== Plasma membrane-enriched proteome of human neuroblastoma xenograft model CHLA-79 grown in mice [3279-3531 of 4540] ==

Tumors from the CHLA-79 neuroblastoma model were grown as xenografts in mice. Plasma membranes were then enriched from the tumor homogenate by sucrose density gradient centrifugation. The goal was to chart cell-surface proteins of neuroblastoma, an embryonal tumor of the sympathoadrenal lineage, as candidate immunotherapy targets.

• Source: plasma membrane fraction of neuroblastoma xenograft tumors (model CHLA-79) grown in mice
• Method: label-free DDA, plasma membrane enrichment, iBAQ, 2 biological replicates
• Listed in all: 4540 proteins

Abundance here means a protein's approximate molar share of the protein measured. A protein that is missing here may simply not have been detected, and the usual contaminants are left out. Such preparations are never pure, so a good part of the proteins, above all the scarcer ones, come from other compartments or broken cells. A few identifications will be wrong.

3279. EXOSC4  6.8 ppm, detected in 1 of 2
3280. ECH1  6.8 ppm, detected in 1 of 2
3281. QSOX1  6.8 ppm
3282. LRP8  6.8 ppm
3283. CUL2  6.7 ppm
3284. PLPPR4  6.7 ppm
3285. WASF2  6.7 ppm, detected in 1 of 2
3286. ARHGAP36  6.7 ppm
3287. AKT1  6.7 ppm
3288. POLR2C  6.7 ppm, detected in 1 of 2
3289. ITGB3  6.6 ppm
3290. FAM171A1  6.6 ppm, detected in 1 of 2
3291. EFCAB14  6.6 ppm
3292. FAS  6.6 ppm
3293. NCAPG  6.6 ppm
3294. GFRA1  6.6 ppm
3295. ORC5  6.6 ppm
3296. UBLCP1  6.6 ppm
3297. GPRIN3  6.6 ppm
3298. C1QL1  6.5 ppm, detected in 1 of 2
3299. SBF1  6.5 ppm
3300. AP3B2  6.5 ppm
3301. P4HA2  6.5 ppm
3302. MRPS6  6.5 ppm, detected in 1 of 2
3303. GEMIN5  6.5 ppm
3304. ORC3  6.5 ppm
3305. PPIH  6.5 ppm, detected in 1 of 2
3306. LUC7L  6.5 ppm
3307. GOLGA2  6.5 ppm
3308. RNASEH2A  6.5 ppm
3309. TJP1  6.5 ppm
3310. DHPS  6.4 ppm
3311. ASF1A  6.4 ppm, detected in 1 of 2
3312. MRPS35  6.4 ppm
3313. ARHGAP17  6.4 ppm
3314. PPP4R3A  6.4 ppm
3315. PPP3CB  6.4 ppm
3316. ATAD3B  6.4 ppm
3317. PKN1  6.4 ppm
3318. OSBPL5  6.4 ppm
3319. TEX10  6.4 ppm
3320. ZNF622  6.3 ppm
3321. POLR3C  6.3 ppm
3322. TMEM209  6.3 ppm
3323. DERL1  6.3 ppm, detected in 1 of 2
3324. MRPS23  6.3 ppm
3325. GXYLT1  6.3 ppm
3326. TBK1  6.3 ppm
3327. PREPL  6.3 ppm
3328. PRPF4  6.3 ppm
3329. FGFR1OP2  6.3 ppm
3330. MACO1  6.3 ppm
3331. HMG20A  6.3 ppm, detected in 1 of 2
3332. HIF1AN  6.3 ppm
3333. PPP1R2B/PPP1R2  6.3 ppm
3334. CALCOCO2  6.3 ppm
3335. ATAT1  6.2 ppm
3336. CHPF2  6.2 ppm
3337. PWP2  6.2 ppm
3338. DNM3  6.2 ppm
3339. EDF1  6.2 ppm, detected in 1 of 2
3340. NRP1  6.2 ppm
3341. FRG1  6.2 ppm
3342. BIRC6  6.2 ppm
3343. SMC4  6.2 ppm
3344. CD302  6.2 ppm, detected in 1 of 2
3345. NOC3L  6.2 ppm
3346. ENTPD6  6.1 ppm, detected in 1 of 2
3347. STAMBP  6.1 ppm
3348. RRAS2  6.1 ppm
3349. BABAM1  6.1 ppm
3350. SBDS  6.1 ppm
3351. MRPL20  6.1 ppm, detected in 1 of 2
3352. UBAC1  6.1 ppm, detected in 1 of 2
3353. CNTN2  6.1 ppm
3354. PRPH  6.1 ppm
3355. EXOSC2  6.1 ppm
3356. PIGG  6.1 ppm
3357. DMD  6.1 ppm
3358. NUBP1  6.1 ppm
3359. SNAP47  6 ppm, detected in 1 of 2
3360. KIF21A  6 ppm
3361. GSPT2  6 ppm
3362. RPA1  6 ppm
3363. MORF4L2  6 ppm
3364. MGAT5  6 ppm
3365. PBK  6 ppm
3366. STAM2  6 ppm
3367. NOSIP  6 ppm
3368. MSTO1  6 ppm
3369. SARNP  6 ppm, detected in 1 of 2
3370. CHST12  6 ppm, detected in 1 of 2
3371. TMEM147  6 ppm, detected in 1 of 2
3372. CADM2  6 ppm, detected in 1 of 2
3373. MRPL10  6 ppm, detected in 1 of 2
3374. PUS1  5.9 ppm
3375. SF3A1  5.9 ppm
3376. ZDHHC9  5.9 ppm
3377. GPHN  5.9 ppm
3378. CSTF1  5.9 ppm, detected in 1 of 2
3379. HIP1  5.9 ppm
3380. EIF2B5  5.9 ppm
3381. SLC29A2  5.9 ppm, detected in 1 of 2
3382. PDZD8  5.9 ppm
3383. FMNL2  5.9 ppm
3384. PDE12  5.9 ppm
3385. UBE2C  5.9 ppm, detected in 1 of 2
3386. AAR2  5.9 ppm, detected in 1 of 2
3387. C6orf47  5.8 ppm, detected in 1 of 2
3388. PQBP1  5.8 ppm, detected in 1 of 2
3389. UBXN8  5.8 ppm
3390. DRG2  5.8 ppm, detected in 1 of 2
3391. TMOD3  5.8 ppm, detected in 1 of 2
3392. DOCK10  5.8 ppm
3393. PAM  5.8 ppm
3394. CEP41  5.8 ppm
3395. NAA15  5.8 ppm, detected in 1 of 2
3396. CDC34  5.8 ppm, detected in 1 of 2
3397. TMEM39B  5.8 ppm
3398. MIGA1  5.8 ppm, detected in 1 of 2
3399. TCEA1  5.8 ppm
3400. EIPR1  5.7 ppm, detected in 1 of 2
3401. AEBP1  5.7 ppm
3402. HK2  5.7 ppm
3403. GALK1  5.7 ppm
3404. PPAN  5.7 ppm, detected in 1 of 2
3405. PMPCA  5.7 ppm
3406. MTREX  5.7 ppm
3407. UTP14A  5.7 ppm
3408. ATP11B  5.7 ppm
3409. HSPA1L  5.7 ppm
3410. CHN1  5.7 ppm
3411. NAA25  5.7 ppm
3412. NCAPD2  5.7 ppm
3413. PDCD11  5.6 ppm
3414. CTNNAL1  5.6 ppm
3415. LHFPL4  5.6 ppm, detected in 1 of 2
3416. CMTR1  5.6 ppm
3417. EPHX2  5.6 ppm
3418. HERC4  5.6 ppm
3419. SFXN4  5.6 ppm
3420. IGF1R  5.6 ppm
3421. PTPRC  5.6 ppm
3422. PNMA2  5.6 ppm, detected in 1 of 2
3423. NUDT16  5.6 ppm
3424. CDK9  5.6 ppm
3425. IGSF21  5.5 ppm
3426. HGSNAT  5.5 ppm
3427. FAR1  5.5 ppm
3428. DFFA  5.5 ppm, detected in 1 of 2
3429. MIEF1  5.5 ppm
3430. ENDOD1  5.5 ppm, detected in 1 of 2
3431. PIGO  5.5 ppm
3432. CDC5L  5.5 ppm
3433. NEFM  5.5 ppm, detected in 1 of 2
3434. TCEAL5  5.5 ppm
3435. RAD21  5.5 ppm, detected in 1 of 2
3436. ODC1  5.4 ppm, detected in 1 of 2
3437. TBC1D13  5.4 ppm
3438. RBM12  5.4 ppm
3439. CYTH1  5.4 ppm, detected in 1 of 2
3440. SLC16A7  5.4 ppm, detected in 1 of 2
3441. DYNLT3  5.4 ppm, detected in 1 of 2
3442. IPO11  5.4 ppm
3443. ARPP19  5.4 ppm, detected in 1 of 2
3444. PPEF1  5.4 ppm
3445. SPRED2  5.4 ppm
3446. RAB27A  5.4 ppm
3447. SNRNP70  5.4 ppm
3448. WDR4  5.4 ppm, detected in 1 of 2
3449. NTNG2  5.3 ppm, detected in 1 of 2
3450. MAP6  5.3 ppm
3451. PTPRG  5.3 ppm, detected in 1 of 2
3452. RAB31  5.3 ppm
3453. SYT9  5.3 ppm
3454. ALDH16A1  5.3 ppm
3455. PSPH  5.3 ppm, detected in 1 of 2
3456. DIPK1B  5.3 ppm, detected in 1 of 2
3457. LRFN4  5.3 ppm
3458. CTPS2  5.2 ppm
3459. SYT7  5.2 ppm
3460. CHST10  5.2 ppm, detected in 1 of 2
3461. PDS5B  5.2 ppm
3462. XK  5.2 ppm, detected in 1 of 2
3463. VPS33B  5.2 ppm
3464. UAP1L1  5.2 ppm
3465. DIS3L2  5.2 ppm
3466. RCOR1  5.2 ppm
3467. PNPLA2  5.2 ppm, detected in 1 of 2
3468. CHMP2A  5.2 ppm, detected in 1 of 2
3469. ARHGAP4  5.2 ppm
3470. SNX11  5.2 ppm, detected in 1 of 2
3471. TOM1  5.2 ppm, detected in 1 of 2
3472. ZNF207  5.2 ppm
3473. AGAP1  5.2 ppm
3474. PHGDH  5.2 ppm
3475. TCOF1  5.2 ppm
3476. MAGED1  5.1 ppm
3477. COG1  5.1 ppm
3478. CPN1  5.1 ppm, detected in 1 of 2
3479. FAM136A  5.1 ppm
3480. FBLN2  5.1 ppm
3481. TCP11L1  5 ppm, detected in 1 of 2
3482. PNPLA8  5 ppm
3483. CSNK1G3  5 ppm
3484. GTPBP10  5 ppm
3485. SNX18  5 ppm
3486. TRMT6  5 ppm
3487. TOP2A  5 ppm
3488. GTF3C2  5 ppm
3489. COMMD5  5 ppm, detected in 1 of 2
3490. ASPHD2  5 ppm, detected in 1 of 2
3491. PCNP  5 ppm
3492. OPRM1  4.9 ppm, detected in 1 of 2
3493. ITSN1  4.9 ppm
3494. TBC1D24  4.9 ppm
3495. FARP2  4.9 ppm, detected in 1 of 2
3496. MRPL32  4.9 ppm, detected in 1 of 2
3497. TELO2  4.9 ppm
3498. KCTD15  4.9 ppm, detected in 1 of 2
3499. PAK4  4.9 ppm
3500. MFSD8  4.9 ppm
3501. CCDC97  4.9 ppm, detected in 1 of 2
3502. ADK  4.8 ppm, detected in 1 of 2
3503. DGKE  4.8 ppm, detected in 1 of 2
3504. DCAF1  4.8 ppm
3505. NES  4.8 ppm
3506. RTN4R  4.8 ppm
3507. TSPAN6  4.8 ppm, detected in 1 of 2
3508. TUBGCP2  4.8 ppm
3509. B3GALT5  4.8 ppm
3510. PEG10  4.8 ppm
3511. CMBL  4.8 ppm, detected in 1 of 2
3512. DCAF7  4.8 ppm, detected in 1 of 2
3513. IRS2  4.8 ppm
3514. XYLT1  4.8 ppm
3515. BSN  4.8 ppm
3516. CTDSP1  4.8 ppm, detected in 1 of 2
3517. THOP1  4.8 ppm, detected in 1 of 2
3518. SLC36A4  4.8 ppm, detected in 1 of 2
3519. DPY19L4  4.8 ppm
3520. FRS2  4.8 ppm
3521. SCRN3  4.7 ppm
3522. NOP2  4.7 ppm, detected in 1 of 2
3523. CAPN2  4.7 ppm, detected in 1 of 2
3524. LGALS8  4.7 ppm, detected in 1 of 2
3525. MGAT4B  4.7 ppm
3526. FBXO22  4.7 ppm, detected in 1 of 2
3527. DRAP1  4.7 ppm, detected in 1 of 2
3528. SAMHD1  4.7 ppm
3529. MTOR  4.7 ppm
3530. NUP107  4.7 ppm
3531. DDX19B  4.7 ppm